# Exudate peptides from pork loin stored at -2 °C for 25 days compared with fresh (Sus scrofa domesticus)

Drip was taken from loin steaks of crossbred, castrated male pigs after 25 days of superchilled storage at -2 °C. It was compared with drip collected when the meat was first cut. Peptides below 10 kDa were analysed without enzyme digestion and assigned to their parent proteins, so the comparison tracks which proteins are shedding fragments into the fluid.

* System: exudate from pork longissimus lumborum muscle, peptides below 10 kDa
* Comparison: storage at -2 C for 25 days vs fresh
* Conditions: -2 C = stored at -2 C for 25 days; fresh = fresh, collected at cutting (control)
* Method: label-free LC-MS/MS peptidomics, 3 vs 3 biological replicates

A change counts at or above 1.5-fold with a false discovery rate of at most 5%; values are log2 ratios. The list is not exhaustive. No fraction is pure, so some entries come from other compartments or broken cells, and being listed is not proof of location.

Of 96 proteins compared, 16 were higher and 50 lower in “-2 C” than in “fresh”.

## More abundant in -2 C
* CA3 (Carbonic anhydrase 3)	+6.0
* ALDOA (Fructose-bisphosphate aldolase)	+5.9
* MYL1 (Myosin light chain 1)	+5.9
* ENO3 (2-phospho-D-glycerate hydro-lyase)	+5.5
* TPM1 (Tropomyosin alpha-1 chain)	+5.2
* TPI1 (Triosephosphate isomerase)	+4.8
* PGK1 (Phosphoglycerate kinase 1)	+4.1
* AK1 (Adenylate kinase isoenzyme 1)	+2.8
* AHNAK (AHNAK nucleoprotein)	+2.7
* MYOZ2 (Calsarcin 1)	+2.6
* PGM1 (Phosphoglucomutase 1)	+2.4
* CKM (Creatine kinase M-type)	+2.4
* PYGM (Alpha-1,4 glucan phosphorylase)	+2.3
* PARK7 (Maillard deglycase)	+2.1
* MYH7 (Myosin-7)	+1.8
* HSP90AA1 (Heat shock protein HSP 90-alpha)	+1.4

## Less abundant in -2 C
* AMPD1 (AMP deaminase)	-7.6
* A0A286ZIE2 (Uncharacterized protein)	-7.4
* LDB3 (Uncharacterized protein)	-5.7
* TNNT3 (Troponin T, fast skeletal muscle)	-5.0
* PPP1R1A (Protein phosphatase 1 regulatory inhibitor subunit 1A)	-4.9
* MYOZ3 (Myozenin 3)	-4.7
* CACNA1S (Voltage-dependent L-type calcium channel subunit alpha)	-4.6
* MYH4 (Myosin-4)	-4.4
* PDLIM3 (PDZ and LIM domain protein 3)	-4.1
* DES (Desmin)	-4.0
* CMYA5 (Cardiomyopathy associated 5)	-3.9
* TCAP (Telethonin)	-3.7
* NEB (Nebulin)	-3.7
* JPH1 (Junctophilin)	-2.7
* HBB/HBE1 (Hemoglobin subunit beta)	-2.3
* MB (Myoglobin)	-2.3
* SYNPO2L (Synaptopodin 2 like)	-2.1
* PDLIM5 (PDZ and LIM domain 5)	-2.0
* MLIP (Muscular LMNA interacting protein)	-1.9
* SYNPO2 (Synaptopodin 2)	-1.9
* ACTA1 (Actin, alpha skeletal muscle)	-1.8

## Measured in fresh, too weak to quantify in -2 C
* GYG1 (Glycogenin 1)	3/3 replicates
* MYOM1 (Myomesin 1)	3/3 replicates
* SYNPO (Synaptopodin)	3/3 replicates
* NDUFA4 (Cytochrome c oxidase subunit NDUFA4)	3/3 replicates
* ACTB (Actin, cytoplasmic 1)	3/3 replicates
* HMGN3 (High mobility group nucleosome-binding domain-containing protein 3)	3/3 replicates
* MYOT (Uncharacterized protein)	3/3 replicates
* HDGF (Heparin binding growth factor)	3/3 replicates
* HSPB6 (Heat shock protein family B (small) member 6)	3/3 replicates
* SNX2 (Sorting nexin-2)	3/3 replicates
* EEF1A1 (Elongation factor 1-alpha)	3/3 replicates
* PPP1R2 (Uncharacterized protein)	3/3 replicates
* MAPT (Microtubule-associated protein)	3/3 replicates
* SERBP1 (SERPINE1 mRNA binding protein 1)	3/3 replicates
* NES (Nestin)	3/3 replicates
* MYOM2 (Uncharacterized protein)	3/3 replicates
* PBXIP1 (Pre-B-cell leukemia transcription factor-interacting protein 1 isoform 1)	3/3 replicates
* EIF3G (Eukaryotic translation initiation factor 3 subunit G)	3/3 replicates
* CAVIN4 (Muscle-restricted coiled-coil protein)	3/3 replicates
* SMYD1 (SET and MYND domain containing 1)	3/3 replicates
* PCBP1 (Uncharacterized protein)	3/3 replicates
* TNNT1 (Troponin T, slow skeletal muscle)	3/3 replicates
* JPT1 (Jupiter microtubule associated homolog 1)	3/3 replicates
* LOC100156325 (SERPIN domain-containing protein)	3/3 replicates
* PRRC2A (Proline rich coiled-coil 2A)	3/3 replicates
* UBFD1 (Ubiquitin family domain containing 1)	3/3 replicates
* A0A287B262 (HMA domain-containing protein)	3/3 replicates
* PHKG1 (Phosphorylase kinase)	3/3 replicates
* SVIL (Supervillin)	3/3 replicates

Fragments of soluble glycolytic enzymes rise strongly, including aldolase A, enolase 3, triosephosphate isomerase and phosphoglycerate kinase 1, along with carbonic anhydrase 3. Fragments of AMP deaminase, LDB3, troponin T3, myozenin 3 and desmin fall. A fall can mean either that less of the protein was cut into peptides or that its peptides were broken down further, below detection.